== Propionylcarnitine ==

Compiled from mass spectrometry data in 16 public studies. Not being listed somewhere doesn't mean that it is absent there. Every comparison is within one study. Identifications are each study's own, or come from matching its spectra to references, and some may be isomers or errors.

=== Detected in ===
liver (Mus musculus) — 2 studies
embryo (Danio rerio) — 1 study
blood plasma (Homo sapiens) — 1 study
prostate (Homo sapiens) — 1 study
glioblastoma cells (Homo sapiens) — 1 study
urine (Homo sapiens) — 1 study
BT-474 cells (Homo sapiens) — 1 study
left ventricle (Homo sapiens) — 1 study
right atrium (Homo sapiens) — 1 study
right ventricle (Homo sapiens) — 1 study
blood plasma (Mus musculus) — 1 study
macrophages (Mus musculus) — 1 study
lung airways (Mus musculus) — 1 study
heart (Mus musculus) — 1 study
feces (Mus musculus) — 1 study
T cells (Mus musculus) — 1 study
liver (Rattus norvegicus) — 1 study
dental plaque (microbial community with Homo sapiens) — 1 study

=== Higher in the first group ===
supragingival dental plaque from caries-free adults | 12 weeks of arginine or fluoride toothpaste vs baseline, caries-free | 3.3-fold (n=20)

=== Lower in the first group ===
human BT-474 breast cancer cells | 5 uM TVB-3166 (24 h) vs DMSO control | 1.6-fold (n=3)
feces of female C57BL/6J mice bearing subcutaneous tumors | high-cellulose purified diet with 1.9% inulin vs low-fiber purified diet, both with anti-PD-1 | 1.8-fold (n=6)
feces of female C57BL/6J mice bearing subcutaneous tumors | high-cellulose purified diet with 8% inulin vs low-fiber purified diet, both with anti-PD-1 | 2.2-fold (n=6)
human SUM-159 breast cancer cells | 5 mM metformin (24 h) vs untreated | 3.7-fold (n=4)